## Narrow, isoform E (nw) in Drosophila melanogaster

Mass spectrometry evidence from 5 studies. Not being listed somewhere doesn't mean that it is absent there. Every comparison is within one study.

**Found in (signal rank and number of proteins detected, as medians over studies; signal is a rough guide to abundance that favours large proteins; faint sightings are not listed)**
trachea [rank 230 of 700 (1 study)]
prepupa [rank 1200 of 6900 (1 study)]
larva [rank 1400 of 5100 (2 studies, 610 to 2200)]
flight muscle [rank 1200 of 2200 (1 study)]

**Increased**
whole third instar Drosophila melanogaster larvae; POLγ exonuclease-deficient mtDNA mutator vs tamas wild-type control: 1.8-fold (n=4)

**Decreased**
whole third instar Drosophila melanogaster larvae; heterozygous atg2 mutation vs mtDNA mutator alone: 1.8-fold (n=4)
whole third instar Drosophila melanogaster larvae; heterozygous dilp1 mutation vs mtDNA mutator alone: 2.2-fold (n=4)
whole third instar Drosophila melanogaster larvae; heterozygous tim14 mutation vs mtDNA mutator alone: 2.3-fold (n=4)

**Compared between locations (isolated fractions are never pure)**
Drosophila melanogaster; jump muscle vs flight muscle: 1.6-fold lower (n=2)